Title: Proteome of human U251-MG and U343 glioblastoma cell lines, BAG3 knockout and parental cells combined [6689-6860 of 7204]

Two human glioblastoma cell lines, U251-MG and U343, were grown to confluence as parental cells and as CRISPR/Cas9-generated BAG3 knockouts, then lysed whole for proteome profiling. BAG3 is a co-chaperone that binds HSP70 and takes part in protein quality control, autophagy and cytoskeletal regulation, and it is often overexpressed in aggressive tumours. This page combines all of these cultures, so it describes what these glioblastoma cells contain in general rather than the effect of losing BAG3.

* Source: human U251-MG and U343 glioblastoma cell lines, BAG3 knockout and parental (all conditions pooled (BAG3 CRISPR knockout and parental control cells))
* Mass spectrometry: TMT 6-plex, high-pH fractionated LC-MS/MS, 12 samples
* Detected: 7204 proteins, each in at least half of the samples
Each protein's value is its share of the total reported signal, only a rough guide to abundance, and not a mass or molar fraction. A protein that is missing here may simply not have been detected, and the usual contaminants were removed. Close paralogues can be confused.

Rank	Symbol	Description	Share (ppm)	Detected in
6689	TRAPPC2B/TRAPPC2	Trafficking protein particle complex subunit 2B	4	6/12
6690	FBXL16	F-box/LRR-repeat protein 16	4	6/12
6691	KDM5B	Lysine-specific demethylase 5B	4	6/12
6692	FUT11	GDP-fucose protein O-fucosyltransferase 4	4	6/12
6693	ZFP1	Zinc finger protein 1 homolog	4	6/12
6694	BAHCC1	BAH and coiled-coil domain-containing protein 1	3.9	6/12
6695	DSG2	Desmoglein-2	3.9	6/12
6696	GMEB1	Glucocorticoid modulatory element-binding protein 1	3.9	12/12
6697	PDE7A	High affinity 3',5'-cyclic-AMP phosphodiesterase 7A	3.9	12/12
6698	ERCC6L2	DNA excision repair protein ERCC-6-like 2	3.9	6/12
6699	RORA	Nuclear receptor ROR-alpha	3.9	6/12
6700	F8A1	40-kDa huntingtin-associated protein	3.9	12/12
6701	GLI2	Zinc finger protein GLI2	3.9	6/12
6702	OSTM1	Osteopetrosis-associated transmembrane protein 1	3.9	6/12
6703	SPRTN	DNA-dependent metalloprotease SPRTN	3.9	6/12
6704	CEP135	Centrosomal protein of 135 kDa	3.9	6/12
6705	PLXDC2	Plexin domain-containing protein 2	3.9	6/12
6706	TTC3	E3 ubiquitin-protein ligase TTC3	3.9	12/12
6707	EXO1	Exonuclease 1	3.9	6/12
6708	FOXC1	Forkhead box protein C1	3.9	6/12
6709	ATF1	Cyclic AMP-dependent transcription factor ATF-1	3.8	6/12
6710	DYNLT2B	Dynein light chain Tctex-type protein 2B	3.8	6/12
6711	CEP170B	Centrosomal protein of 170 kDa protein B	3.8	6/12
6712	FUNDC1	FUN14 domain-containing protein 1	3.8	12/12
6713	TENM2/TENM4	Teneurin-2	3.8	6/12
6714	SOX5	Transcription factor SOX-5	3.8	6/12
6715	PLEKHF2	Pleckstrin homology domain-containing family F member 2	3.8	6/12
6716	ARHGAP32	Rho GTPase-activating protein 32	3.8	12/12
6717	KCTD18	BTB/POZ domain-containing protein KCTD18	3.8	12/12
6718	IFT57	Intraflagellar transport protein 57 homolog	3.8	6/12
6719	MAST2	Microtubule-associated serine/threonine-protein kinase 2	3.8	6/12
6720	SLC25A17	Peroxisomal membrane protein PMP34	3.8	6/12
6721	BRCA2	Breast cancer type 2 susceptibility protein	3.7	6/12
6722	SLC4A8	Electroneutral sodium bicarbonate exchanger 1	3.7	12/12
6723	SAMD4A	Protein Smaug homolog 1	3.7	6/12
6724	SEC22A	Vesicle-trafficking protein SEC22a	3.7	6/12
6725	TWNK	Twinkle mtDNA helicase	3.7	6/12
6726	ZC3H8	Zinc finger CCCH domain-containing protein 8	3.7	12/12
6727	SYTL4	Synaptotagmin-like protein 4	3.7	6/12
6728	SEMA4C	Semaphorin-4C	3.7	12/12
6729	SP4	Transcription factor Sp4	3.7	12/12
6730	BCL11A	BCL11 transcription factor A	3.7	6/12
6731	KIRREL1	Kin of IRRE-like protein 1	3.7	12/12
6732	CELSR1	Cadherin EGF LAG seven-pass G-type receptor 1	3.7	12/12
6733	EPHA3	Ephrin type-A receptor 3	3.7	6/12
6734	LAMTOR1	Ragulator complex protein LAMTOR1	3.7	12/12
6735	SPOP	Speckle-type POZ protein	3.7	6/12
6736	IL7R	Interleukin-7 receptor subunit alpha	3.7	6/12
6737	ASB3	Ankyrin repeat and SOCS box protein 3	3.6	6/12
6738	ARHGAP39	Rho GTPase-activating protein 39	3.6	6/12
6739	EPHB4	Ephrin type-B receptor 4	3.6	6/12
6740	MPZL1	Myelin protein zero-like protein 1	3.6	12/12
6741	ESCO2	N-acetyltransferase ESCO2	3.6	12/12
6742	HEMK2	Methyltransferase HEMK2	3.6	6/12
6743	HSCB	Iron-sulfur cluster co-chaperone protein HscB	3.6	12/12
6744	SASH1	SAM and SH3 domain-containing protein 1	3.6	6/12
6745	INO80	Chromatin-remodeling ATPase INO80	3.5	12/12
6746	DEPDC5	GATOR1 complex protein DEPDC5	3.5	6/12
6747	EVA1A	Protein eva-1 homolog A	3.5	6/12
6748	TSEN15	tRNA-splicing endonuclease subunit Sen15	3.5	12/12
6749	C5orf24	UPF0461 protein C5orf24	3.5	12/12
6750	ANKRD46	Ankyrin repeat domain-containing protein 46	3.5	6/12
6751	ZFP64	Zinc finger protein 64	3.5	6/12
6752	NEBL	Nebulette	3.5	12/12
6753	NRF1	Nuclear respiratory factor 1	3.5	12/12
6754	MARK4	MAP/microtubule affinity-regulating kinase 4	3.5	6/12
6755	MED13L	Mediator of RNA polymerase II transcription subunit 13-like	3.5	9/12
6756	DPY19L3	Protein C-mannosyl-transferase DPY19L3	3.5	12/12
6757	ERBB2	Receptor tyrosine-protein kinase erbB-2	3.5	12/12
6758	TAOK2	Serine/threonine-protein kinase TAO2	3.5	12/12
6759	SSBP2	Single-stranded DNA-binding protein 2	3.5	12/12
6760	GSKIP	GSK3B-interacting protein	3.4	10/12
6761	ORMDL2/ORMDL1	ORM1-like protein 2	3.4	12/12
6762	TNFRSF12A	Tumor necrosis factor receptor superfamily member 12A	3.4	12/12
6763	MT-ND4	NADH-ubiquinone oxidoreductase chain 4	3.4	6/12
6764	DCX	Neuronal migration protein doublecortin	3.4	6/12
6765	C19orf25	UPF0449 protein C19orf25	3.4	6/12
6766	ANOS1	Anosmin-1	3.4	6/12
6767	PRKAG2	5'-AMP-activated protein kinase subunit gamma-2	3.4	6/12
6768	H1-6	Histone H1t	3.4	6/12
6769	EEIG2	EEIG family member 2	3.4	6/12
6770	TBC1D22B	TBC1 domain family member 22B	3.4	6/12
6771	CASP8AP2	CASP8-associated protein 2	3.4	12/12
6772	USP54	Ubiquitin carboxyl-terminal hydrolase 54	3.3	6/12
6773	COX11	Cytochrome c oxidase assembly protein COX11, mitochondrial	3.3	12/12
6774	CDK10	Cyclin-dependent kinase 10	3.3	6/12
6775	MRTFA	Myocardin-related transcription factor A	3.3	6/12
6776	WDR81	WD repeat-containing protein 81	3.3	12/12
6777	KLC3	Kinesin light chain 3	3.3	6/12
6778	SLC25A28	Mitoferrin-2	3.2	12/12
6779	CNEP1R1	Nuclear envelope phosphatase-regulatory subunit 1	3.2	6/12
6780	ICE2	Little elongation complex subunit 2	3.2	6/12
6781	PLEKHA4	Pleckstrin homology domain-containing family A member 4	3.2	6/12
6782	NKAPD1	Uncharacterized protein NKAPD1	3.2	12/12
6783	TAF1/TAF1L	Transcription initiation factor TFIID subunit 1	3.2	12/12
6784	NBEAL2	Neurobeachin-like protein 2	3.2	6/12
6785	TFAP4	Transcription factor AP-4	3.2	12/12
6786	CAMKK1	Calcium/calmodulin-dependent protein kinase kinase 1	3.2	6/12
6787	TMEM168	Transmembrane protein 168	3.2	6/12
6788	TAB3	TGF-beta-activated kinase 1 and MAP3K7-binding protein 3	3.2	6/12
6789	KMT5A	N-lysine methyltransferase KMT5A	3.2	6/12
6790	CNNM4	Metal transporter CNNM4	3.2	6/12
6791	RPS6KC1	Ribosomal protein S6 kinase delta-1	3.2	6/12
6792	RFX1	MHC class II regulatory factor RFX1	3.2	6/12
6793	BLOC1S4	Biogenesis of lysosome-related organelles complex 1 subunit 4	3.2	6/12
6794	FBLIM1	Filamin-binding LIM protein 1	3.1	6/12
6795	RBMS2	RNA-binding motif, single-stranded-interacting protein 2	3.1	6/12
6796	MT1E	Metallothionein-1E	3.1	6/12
6797	PTPRM/PTPRT	Receptor-type tyrosine-protein phosphatase mu	3.1	6/12
6798	TRIM42	Tripartite motif-containing protein 42	3.1	6/12
6799	CEP128	Centrosomal protein of 128 kDa	3.1	6/12
6800	PLCE1	1-phosphatidylinositol 4,5-bisphosphate phosphodiesterase epsilon-1	3.1	6/12
6801	RBM4B	RNA-binding protein 4B	3.1	8/12
6802	APBB1	Amyloid beta precursor protein binding family B member 1	3.1	6/12
6803	RPAIN	RPA-interacting protein	3.1	6/12
6804	KIAA0930	Uncharacterized protein KIAA0930	3.1	6/12
6805	TSPAN9	Tetraspanin-9	3.1	12/12
6806	PCMTD1	Protein-L-isoaspartate O-methyltransferase domain-containing protein 1	3.1	6/12
6807	NEMP1	Nuclear envelope integral membrane protein 1	3.1	6/12
6808	CENPK	Centromere protein K	3.1	12/12
6809	ANO8	Anoctamin-8	3.1	12/12
6810	CNN1	Calponin-1	3.1	12/12
6811	BBS1	BBSome complex member BBS1	3	12/12
6812	JADE2	E3 ubiquitin-protein ligase Jade-2	3	6/12
6813	PPP1R13B	Apoptosis-stimulating of p53 protein 1	3	6/12
6814	ST3GAL4	CMP-N-acetylneuraminate-beta-galactosamide-alpha-2,3-sialyltransferase 4	3	6/12
6815	SDR39U1	Epimerase family protein SDR39U1	3	12/12
6816	RAB3B	Ras-related protein Rab-3B	3	6/12
6817	MDM2	E3 ubiquitin-protein ligase Mdm2	3	6/12
6818	FAM83G	Protein FAM83G	3	6/12
6819	SLC4A11	Solute carrier family 4 member 11	3	6/12
6820	NECTIN1	Nectin-1	3	6/12
6821	PARPBP	PCNA-interacting partner	3	6/12
6822	TIMM8A	Mitochondrial import inner membrane translocase subunit Tim8 A	3	12/12
6823	SLC47A1	Multidrug and toxin extrusion protein 1	2.9	6/12
6824	SYNGR1	Synaptogyrin-1	2.9	6/12
6825	KLHL22	Kelch-like protein 22	2.9	6/12
6826	SNAP47	Synaptosomal-associated protein 47	2.9	12/12
6827	FOXP4	Forkhead box protein P4	2.9	6/12
6828	BTBD1	BTB/POZ domain-containing protein 1	2.9	12/12
6829	TBC1D2	TBC1 domain family member 2A	2.9	6/12
6830	PHYKPL	5-phosphohydroxy-L-lysine phospho-lyase	2.9	6/12
6831	KMO	Kynurenine 3-monooxygenase	2.9	6/12
6832	DHX32	Putative pre-mRNA-splicing factor ATP-dependent RNA helicase DHX32	2.9	6/12
6833	CDR2L	Cerebellar degeneration-related protein 2-like	2.9	12/12
6834	HIVEP3	Transcription factor HIVEP3	2.9	6/12
6835	MVB12B	Multivesicular body subunit 12B	2.9	12/12
6836	FBXW5	F-box/WD repeat-containing protein 5	2.8	6/12
6837	MAPK6	Mitogen-activated protein kinase 6	2.8	6/12
6838	ILDR2	Immunoglobulin-like domain-containing receptor 2	2.8	6/12
6839	MARCHF7	E3 ubiquitin-protein ligase MARCHF7	2.8	12/12
6840	FAM171B	Protein FAM171B	2.8	6/12
6841	CIB1	Calcium and integrin-binding protein 1	2.8	12/12
6842	ZBTB40	Zinc finger and BTB domain-containing protein 40	2.8	6/12
6843	MANBAL	Protein MANBAL	2.8	6/12
6844	STIL	SCL-interrupting locus protein	2.8	6/12
6845	SNX14	Sorting nexin-14	2.8	6/12
6846	LYST	Lysosomal-trafficking regulator	2.7	6/12
6847	GOLT1B	Vesicle transport protein GOT1B	2.7	6/12
6848	EFNB1	Ephrin-B1	2.7	6/12
6849	MBLAC2	Acyl-coenzyme A thioesterase MBLAC2	2.7	12/12
6850	TRAPPC10	Trafficking protein particle complex subunit 10	2.7	6/12
6851	DNAJC6	Auxilin	2.7	6/12
6852	HMX1	Homeobox protein HMX1	2.7	6/12
6853	RAP1GAP	Rap1 GTPase-activating protein 1	2.7	6/12
6854	LRRC8B	Volume-regulated anion channel subunit LRRC8B	2.7	6/12
6855	TNFRSF10B	Tumor necrosis factor receptor superfamily member 10B	2.7	12/12
6856	COMTD1	Catechol O-methyltransferase domain-containing protein 1	2.7	8/12
6857	METTL21A	Protein N-lysine methyltransferase METTL21A	2.7	10/12
6858	BRSK1	Serine/threonine-protein kinase BRSK1	2.7	6/12
6859	MIB2	E3 ubiquitin-protein ligase MIB2	2.7	6/12
6860	BANP	Protein BANP	2.7	12/12